Rattus norvegicus LOC679149 Carboxylic ester hydrolase [M0R9W7]

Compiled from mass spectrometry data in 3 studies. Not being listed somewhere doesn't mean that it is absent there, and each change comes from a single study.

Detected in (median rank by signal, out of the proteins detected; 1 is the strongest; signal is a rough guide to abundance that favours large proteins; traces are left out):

* NR8383 cells: no. 3300 of 6000 (1 study)
* heart: no. 4500 of 6700 (1 study)

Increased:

* colonic epithelial cells isolated from male Wistar Munich rats | bile acid diet (1% w/w, 10 days) vs control diet | 1.5× (n=5)